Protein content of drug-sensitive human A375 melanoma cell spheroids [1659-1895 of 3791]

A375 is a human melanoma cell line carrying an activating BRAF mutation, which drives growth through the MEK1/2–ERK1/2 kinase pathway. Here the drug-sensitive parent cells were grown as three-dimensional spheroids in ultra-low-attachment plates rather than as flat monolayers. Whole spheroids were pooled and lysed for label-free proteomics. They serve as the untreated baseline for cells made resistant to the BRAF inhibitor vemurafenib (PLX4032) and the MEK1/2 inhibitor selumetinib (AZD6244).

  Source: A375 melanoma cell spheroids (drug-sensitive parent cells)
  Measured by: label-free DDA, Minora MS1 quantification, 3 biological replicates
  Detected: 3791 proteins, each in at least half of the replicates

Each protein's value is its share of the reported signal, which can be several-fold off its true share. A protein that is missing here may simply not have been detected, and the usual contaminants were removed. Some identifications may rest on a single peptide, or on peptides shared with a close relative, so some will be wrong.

1659. IKBKB (Inhibitor of nuclear factor kappa-B kinase subunit beta) — 37 ppm
1660. XPO7 (Exportin-7) — 37 ppm
1661. EDC4 (Enhancer of mRNA-decapping protein 4) — 37 ppm
1662. CMBL (Carboxymethylenebutenolidase homolog) — 37 ppm
1663. EMC7 (ER membrane protein complex subunit 7) — 37 ppm
1664. THBS1 (Thrombospondin-1) — 37 ppm
1665. MYO1E (Unconventional myosin-Ie) — 37 ppm
1666. GAPVD1 (GTPase-activating protein and VPS9 domain-containing protein 1) — 37 ppm
1667. TSPO (Translocator protein) — 36 ppm
1668. NUP153 (Nuclear pore complex protein Nup153) — 36 ppm
1669. PEX11B (Peroxisomal membrane protein 11B) — 36 ppm
1670. PITPNB (Phosphatidylinositol transfer protein beta isoform) — 36 ppm
1671. CALD1 (Caldesmon) — 36 ppm
1672. NOL6 (Nucleolar protein 6) — 36 ppm
1673. SHMT1 (Serine hydroxymethyltransferase, cytosolic) — 36 ppm
1674. GCDH (Glutaryl-CoA dehydrogenase, mitochondrial) — 36 ppm
1675. G3BP2 (Ras GTPase-activating protein-binding protein 2) — 36 ppm
1676. REXO2 (Oligoribonuclease, mitochondrial) — 36 ppm
1677. GPNMB (Transmembrane glycoprotein NMB) — 36 ppm
1678. MAP1S (Microtubule-associated protein 1S) — 36 ppm
1679. EMC3 (ER membrane protein complex subunit 3) — 36 ppm
1680. ERMP1 (Endoplasmic reticulum metallopeptidase 1) — 36 ppm
1681. CSTF1 (Cleavage stimulation factor subunit 1) — 36 ppm
1682. MACF1 (Microtubule-actin cross-linking factor 1, isoforms 1/2/3/4/5) — 36 ppm
1683. SEC11A (Signal peptidase complex catalytic subunit SEC11A) — 36 ppm
1684. GUSB (Beta-glucuronidase) — 36 ppm
1685. SSR3 (Translocon-associated protein subunit gamma) — 36 ppm
1686. PGRMC2 (Membrane-associated progesterone receptor component 2) — 36 ppm
1687. JPT2 (Jupiter microtubule-associated homolog 2) — 36 ppm
1688. TBL1XR1 (F-box-like/WD repeat-containing protein TBL1XR1) — 35 ppm
1689. SLIRP (SRA stem-loop-interacting RNA-binding protein, mitochondrial) — 35 ppm
1690. IMP4 (U3 small nucleolar ribonucleoprotein protein IMP4) — 35 ppm
1691. PTRH2 (Peptidyl-tRNA hydrolase 2, mitochondrial) — 35 ppm
1692. RBM26 (RNA-binding protein 26) — 35 ppm
1693. FAH (Fumarylacetoacetase) — 35 ppm
1694. AK3 (GTP:AMP phosphotransferase AK3, mitochondrial) — 35 ppm
1695. AKR1C3 (Aldo-keto reductase family 1 member C3) — 35 ppm
1696. ANKFY1 (Rabankyrin-5) — 35 ppm
1697. PUS7 (Pseudouridylate synthase 7 homolog) — 35 ppm
1698. PABPN1 (Polyadenylate-binding protein 2) — 35 ppm
1699. EXOC4 (Exocyst complex component 4) — 35 ppm
1700. BDH2 (Dehydrogenase/reductase SDR family member 6) — 35 ppm
1701. UBA6 (Ubiquitin-like modifier-activating enzyme 6) — 35 ppm
1702. EEA1 (Early endosome antigen 1) — 35 ppm
1703. SNX9 (Sorting nexin-9) — 35 ppm
1704. SNRNP40 (U5 small nuclear ribonucleoprotein 40 kDa protein) — 35 ppm
1705. CCDC124 (Coiled-coil domain-containing protein 124) — 35 ppm
1706. STK10 (Serine/threonine-protein kinase 10) — 35 ppm
1707. THBS2 (Thrombospondin-2) — 34 ppm
1708. METTL13 (eEF1A lysine and N-terminal methyltransferase) — 34 ppm
1709. NPTN (Neuroplastin) — 34 ppm
1710. LMBRD2 (G-protein coupled receptor-associated protein LMBRD2) — 34 ppm
1711. CCAR1 (Cell division cycle and apoptosis regulator protein 1) — 34 ppm
1712. BMS1 (Ribosome biogenesis protein BMS1 homolog) — 34 ppm
1713. TOMM20 (Mitochondrial import receptor subunit TOM20 homolog) — 34 ppm
1714. FDXR (NADPH:adrenodoxin oxidoreductase, mitochondrial) — 34 ppm
1715. NDUFS7 (NADH dehydrogenase [ubiquinone] iron-sulfur protein 7, mitochondrial) — 34 ppm
1716. ADNP (Activity-dependent neuroprotector homeobox protein) — 34 ppm
1717. SPRYD4 (SPRY domain-containing protein 4) — 34 ppm
1718. USP10 (Ubiquitin carboxyl-terminal hydrolase 10) — 34 ppm
1719. GPAT4 (Glycerol-3-phosphate acyltransferase 4) — 34 ppm
1720. COPG2 (Coatomer subunit gamma-2) — 34 ppm
1721. SLC16A1 (Monocarboxylate transporter 1) — 34 ppm
1722. TCERG1 (Transcription elongation regulator 1) — 34 ppm
1723. AAAS (Aladin) — 34 ppm
1724. CARHSP1 (Calcium-regulated heat-stable protein 1) — 34 ppm
1725. PAPSS1 (Bifunctional 3'-phosphoadenosine 5'-phosphosulfate synthase 1) — 33 ppm
1726. ARPC1B (Actin-related protein 2/3 complex subunit 1B) — 33 ppm
1727. HDAC2 (Histone deacetylase 2) — 33 ppm
1728. RBM25 (RNA-binding protein 25) — 33 ppm
1729. ACP2 (Lysosomal acid phosphatase) — 33 ppm
1730. RER1 (Protein RER1) — 33 ppm
1731. SBDS (Ribosome maturation protein SBDS) — 33 ppm
1732. ATP8A1 (Phospholipid-transporting ATPase IA) — 33 ppm
1733. PRXL2A (Peroxiredoxin-like 2A) — 33 ppm
1734. OSTC (Oligosaccharyltransferase complex subunit OSTC) — 33 ppm
1735. TNPO2 (Transportin-2) — 33 ppm
1736. EXTL2 (Exostosin-like 2) — 33 ppm
1737. SMCO2 (Single-pass membrane and coiled-coil domain-containing protein 2) — 33 ppm
1738. GMFB (Glia maturation factor beta) — 33 ppm
1739. NDUFA11 (NADH dehydrogenase [ubiquinone] 1 alpha subcomplex subunit 11) — 33 ppm
1740. PMPCA (Mitochondrial-processing peptidase subunit alpha) — 33 ppm
1741. GFM1 (Elongation factor G, mitochondrial) — 33 ppm
1742. SMARCB1 (SWI/SNF-related matrix-associated actin-dependent regulator of chromatin subfamily B member 1) — 33 ppm
1743. JUNB (Transcription factor JunB) — 33 ppm
1744. ALDH3A2 (Aldehyde dehydrogenase family 3 member A2) — 32 ppm
1745. MT-ND1 (NADH-ubiquinone oxidoreductase chain 1) — 32 ppm
1746. DNAJC13 (DnaJ homolog subfamily C member 13) — 32 ppm
1747. DST (Dystonin) — 32 ppm
1748. EIF2B4 (Translation initiation factor eIF-2B subunit delta) — 32 ppm
1749. ZFR (Zinc finger RNA-binding protein) — 32 ppm
1750. DROSHA (Ribonuclease 3) — 32 ppm
1751. ENOPH1 (Enolase-phosphatase E1) — 32 ppm
1752. BPNT2 (Golgi-resident adenosine 3',5'-bisphosphate 3'-phosphatase) — 32 ppm
1753. ATP6V1G1 (V-type proton ATPase subunit G 1) — 32 ppm
1754. NUP37 (Nucleoporin Nup37) — 32 ppm
1755. NDUFA5 (NADH dehydrogenase [ubiquinone] 1 alpha subcomplex subunit 5) — 32 ppm
1756. SEL1L (Protein sel-1 homolog 1) — 32 ppm
1757. USP39 (Ubiquitin carboxyl-terminal hydrolase 39) — 32 ppm
1758. PNO1 (RNA-binding protein PNO1) — 32 ppm
1759. TRA2A (Transformer-2 protein homolog alpha) — 32 ppm
1760. SNW1 (SNW domain-containing protein 1) — 32 ppm
1761. UQCR10 (Cytochrome b-c1 complex subunit 9) — 31 ppm
1762. NCOR1 (Nuclear receptor corepressor 1) — 31 ppm
1763. TBC1D15 (TBC1 domain family member 15) — 31 ppm
1764. RBM10 (RNA-binding protein 10) — 31 ppm
1765. SDHC (Succinate dehydrogenase cytochrome b560 subunit, mitochondrial) — 31 ppm
1766. MRPS27 (28S ribosomal protein S27, mitochondrial) — 31 ppm
1767. VPS35L (VPS35 endosomal protein sorting factor-like) — 31 ppm
1768. PHF5A (PHD finger-like domain-containing protein 5A) — 31 ppm
1769. RDX (Radixin) — 31 ppm
1770. PPP2R5D (Serine/threonine-protein phosphatase 2A 56 kDa regulatory subunit) — 31 ppm
1771. UQCRQ (Cytochrome b-c1 complex subunit 8) — 31 ppm
1772. GFPT2 (Glutamine--fructose-6-phosphate aminotransferase [isomerizing] 2) — 31 ppm
1773. DDX23 (Probable ATP-dependent RNA helicase DDX23) — 31 ppm
1774. UBE2D3 (Ubiquitin-conjugating enzyme E2 D3) — 31 ppm
1775. GALK1 (Galactokinase) — 31 ppm
1776. PRRC1 (Protein PRRC1) — 31 ppm
1777. SNAPC4 (snRNA-activating protein complex subunit 4) — 31 ppm
1778. PTGES2 (Prostaglandin E synthase 2) — 31 ppm
1779. NIFK (MKI67 FHA domain-interacting nucleolar phosphoprotein) — 31 ppm
1780. TMED4 (Transmembrane emp24 domain-containing protein 4) — 31 ppm
1781. FERMT2 (Fermitin family homolog 2) — 31 ppm
1782. SKIC8 (Superkiller complex protein 8) — 31 ppm
1783. SPCS2 (Signal peptidase complex subunit 2) — 30 ppm
1784. KDSR (3-ketodihydrosphingosine reductase) — 30 ppm
1785. CLPTM1 (Putative lipid scramblase CLPTM1) — 30 ppm
1786. PGM3 (Phosphoacetylglucosamine mutase) — 30 ppm
1787. CHERP (Calcium homeostasis endoplasmic reticulum protein) — 30 ppm
1788. AP3M1 (AP-3 complex subunit mu-1) — 30 ppm
1789. SYNE1 (Nesprin-1) — 30 ppm
1790. MAK16 (Protein MAK16 homolog) — 30 ppm
1791. RTF1 (RNA polymerase-associated protein RTF1 homolog) — 30 ppm
1792. EIF1AX (Eukaryotic translation initiation factor 1A, X-chromosomal) — 30 ppm
1793. NIT1 (Deaminated glutathione amidase) — 30 ppm
1794. TP53I3 (Quinone oxidoreductase PIG3) — 30 ppm
1795. SRSF11 (Serine/arginine-rich-splicing factor 11) — 30 ppm
1796. MRPL37 (39S ribosomal protein L37, mitochondrial) — 30 ppm
1797. TUBA1A (Tubulin alpha-1A chain) — 30 ppm
1798. NPR2 (Atrial natriuretic peptide receptor 2) — 30 ppm
1799. FXR2 (RNA-binding protein FXR2) — 30 ppm
1800. BSCL2 (HCG2020143, isoform CRA_b) — 30 ppm
1801. PCBP3 (Poly(rC)-binding protein 3) — 30 ppm
1802. HMGCL (Hydroxymethylglutaryl-CoA lyase, mitochondrial) — 30 ppm
1803. PURB (Transcriptional regulator protein Pur-beta) — 30 ppm
1804. TEX10 (Testis-expressed protein 10) — 30 ppm
1805. ALDH5A1 (Succinate-semialdehyde dehydrogenase, mitochondrial) — 30 ppm
1806. ERGIC1 (Endoplasmic reticulum-Golgi intermediate compartment protein 1) — 30 ppm
1807. ENAH (Protein enabled homolog) — 30 ppm
1808. DIMT1 (Dimethyladenosine transferase) — 30 ppm
1809. LOC127814297 (RNA-binding protein 27) — 30 ppm
1810. CDH2 (Cadherin-2) — 30 ppm
1811. CSK (Tyrosine-protein kinase CSK) — 29 ppm
1812. GBF1 (Golgi-specific brefeldin A-resistance guanine nucleotide exchange factor 1) — 29 ppm
1813. ACOX1 (Peroxisomal acyl-coenzyme A oxidase 1) — 29 ppm
1814. SNX5 (Sorting nexin-5) — 29 ppm
1815. UBXN4 (UBX domain-containing protein 4) — 29 ppm
1816. EXOSC7 (Exosome complex component RRP42) — 29 ppm
1817. SPR (Sepiapterin reductase) — 29 ppm
1818. SMC4 (Structural maintenance of chromosomes protein 4) — 29 ppm
1819. ATP6V0A1 (V-type proton ATPase 116 kDa subunit a 1) — 29 ppm
1820. DIDO1 (Death-inducer obliterator 1) — 29 ppm
1821. ACSF3 (Malonate--CoA ligase ACSF3, mitochondrial) — 29 ppm
1822. NFKB1 (Nuclear factor NF-kappa-B p105 subunit) — 29 ppm
1823. SNX3 (Sorting nexin-3) — 29 ppm
1824. HNRNPLL (Heterogeneous nuclear ribonucleoprotein L-like) — 29 ppm
1825. RTL9 (Retrotransposon Gag-like protein 9) — 29 ppm
1826. FAHD1 (Oxaloacetate tautomerase FAHD1, mitochondrial) — 29 ppm
1827. EEF1E1 (Eukaryotic translation elongation factor 1 epsilon-1) — 29 ppm
1828. ASNS (Asparagine synthetase [glutamine-hydrolyzing]) — 29 ppm
1829. SAR1A (Small COPII coat GTPase SAR1A) — 29 ppm
1830. SIGMAR1 (Sigma non-opioid intracellular receptor 1) — 28 ppm
1831. FECH (Ferrochelatase, mitochondrial) — 28 ppm
1832. GFUS (GDP-L-fucose synthase) — 28 ppm
1833. RFC5 (Replication factor C subunit 5) — 28 ppm
1834. PRCP (Lysosomal Pro-X carboxypeptidase) — 28 ppm
1835. SLC25A20 (Mitochondrial carnitine/acylcarnitine carrier protein) — 28 ppm
1836. DHX36 (ATP-dependent DNA/RNA helicase DHX36) — 28 ppm
1837. ARPC5L (Actin-related protein 2/3 complex subunit 5-like protein) — 28 ppm
1838. MPST (3-mercaptopyruvate sulfurtransferase) — 28 ppm
1839. SNX12 (Sorting nexin-12) — 28 ppm
1840. YARS2 (Tyrosine--tRNA ligase, mitochondrial) — 28 ppm
1841. EIF4G3 (Eukaryotic translation initiation factor 4 gamma 3) — 28 ppm
1842. WDR77 (Methylosome protein WDR77) — 28 ppm
1843. MRPS21 (Small ribosomal subunit protein bS21m) — 28 ppm
1844. RTN3 (Reticulon-3) — 28 ppm
1845. GOLT1B (Vesicle transport protein GOT1B) — 28 ppm
1846. NRDC (Nardilysin) — 28 ppm
1847. PRPF40A (Pre-mRNA-processing factor 40 homolog A) — 28 ppm
1848. NIPSNAP3A (Protein NipSnap homolog 3A) — 28 ppm
1849. TARS2 (Threonine--tRNA ligase, mitochondrial) — 28 ppm
1850. CD276 (CD276 antigen) — 28 ppm
1851. MPG (DNA-3-methyladenine glycosylase) — 28 ppm
1852. RBPJ (Recombining binding protein suppressor of hairless) — 28 ppm
1853. TRMT1 (tRNA (guanine(26)-N(2))-dimethyltransferase) — 28 ppm
1854. S100A6 (Protein S100-A6) — 27 ppm
1855. WASHC5 (WASH complex subunit 5) — 27 ppm
1856. MRPS18B (28S ribosomal protein S18b, mitochondrial) — 27 ppm
1857. SNX27 (Sorting nexin-27) — 27 ppm
1858. MCCC1 (Methylcrotonoyl-CoA carboxylase subunit alpha, mitochondrial) — 27 ppm
1859. PPP3CA (Protein phosphatase 3 catalytic subunit alpha) — 27 ppm
1860. CARS2 (Probable cysteine--tRNA ligase, mitochondrial) — 27 ppm
1861. TBCD (Tubulin-specific chaperone D) — 27 ppm
1862. ESYT2 (Extended synaptotagmin-2) — 27 ppm
1863. PDP1 ([Pyruvate dehydrogenase [acetyl-transferring]]-phosphatase 1, mitochondrial) — 27 ppm
1864. ABCB8 (ATP-binding cassette sub-family B member 8, mitochondrial) — 27 ppm
1865. SYPL1 (Synaptophysin-like protein 1) — 27 ppm
1866. MOV10 (Helicase MOV-10) — 27 ppm
1867. WDR17 (WD repeat-containing protein 17) — 27 ppm
1868. MARCKSL1 (MARCKS-related protein) — 27 ppm
1869. SLC16A4 (Monocarboxylate transporter 5) — 27 ppm
1870. ROMO1 (Reactive oxygen species modulator 1) — 27 ppm
1871. ABCC1 (Multidrug resistance-associated protein 1) — 27 ppm
1872. ELMO1 (Engulfment and cell motility protein 1) — 27 ppm
1873. DHRS1 (Dehydrogenase/reductase (SDR family) member 1, isoform CRA_b) — 27 ppm
1874. ARF6 (ADP-ribosylation factor 6) — 27 ppm
1875. C4B (Complement C4-B) — 27 ppm
1876. NOP14 (Nucleolar protein 14) — 27 ppm
1877. NDUFB4 (NADH dehydrogenase [ubiquinone] 1 beta subcomplex subunit 4) — 27 ppm
1878. EDC3 (Enhancer of mRNA-decapping protein 3) — 27 ppm
1879. EIF4E (Eukaryotic translation initiation factor 4E) — 27 ppm
1880. UBR5 (E3 ubiquitin-protein ligase UBR5) — 27 ppm
1881. LRRFIP1 (Leucine-rich repeat flightless-interacting protein 1) — 27 ppm
1882. AP2A2 (AP-2 complex subunit alpha-2) — 27 ppm
1883. KGD4 (Alpha-ketoglutarate dehydrogenase component 4) — 27 ppm
1884. NSA2 (Ribosome biogenesis protein NSA2 homolog) — 27 ppm
1885. TOR1A (Torsin-1A) — 26 ppm
1886. DYNC1LI1 (Cytoplasmic dynein 1 light intermediate chain 1) — 26 ppm
1887. EDF1 (Endothelial differentiation-related factor 1) — 26 ppm
1888. PCCB (Propionyl-CoA carboxylase beta chain, mitochondrial) — 26 ppm
1889. RAD23A (UV excision repair protein RAD23 homolog A) — 26 ppm
1890. LBR (Delta(14)-sterol reductase LBR) — 26 ppm
1891. LPCAT1 (Lysophosphatidylcholine acyltransferase 1) — 26 ppm
1892. MT-CO1 (Cytochrome c oxidase subunit 1) — 26 ppm
1893. KPNA6 (Importin subunit alpha-7) — 26 ppm
1894. LPCAT2 (Lysophosphatidylcholine acyltransferase 2) — 26 ppm
1895. ADPRS (ADP-ribosylhydrolase ARH3) — 26 ppm